== C4B63_34g309, Putative proteasome regulatory non-ATPase subunit 6, Trypanosoma cruzi [A0A2V2VBM9] ==

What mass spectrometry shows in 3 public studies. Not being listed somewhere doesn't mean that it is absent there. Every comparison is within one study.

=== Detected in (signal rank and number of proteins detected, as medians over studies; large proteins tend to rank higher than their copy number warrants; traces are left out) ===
cultured cells (Trypanosoma cruzi with Rattus norvegicus) | rank 200 of 3100 (1 study)
cultured cells | rank 290 of 3200 (1 study)
trypomastigotes | rank 470 of 2300 (1 study)

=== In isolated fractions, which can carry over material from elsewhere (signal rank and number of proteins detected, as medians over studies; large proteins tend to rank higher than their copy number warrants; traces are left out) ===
cultured cells, soluble fraction | rank 510 of 2000 (1 study)

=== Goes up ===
Trypanosoma cruzi Sylvio X10 amastigotes purified from infected H9-C2 cardiomyocyte cultures vs Trypanosoma cruzi Sylvio X10 epimastigotes from axenic culture | amastigotes vs epimastigotes | 1.4-fold (n=4)
Trypanosoma cruzi Sylvio X10 cell culture-derived trypomastigotes from infected H9-C2 cardiomyocyte cultures vs Trypanosoma cruzi Sylvio X10 epimastigotes from axenic culture | cell-derived trypomastigotes vs epimastigotes | 1.8-fold (n=4)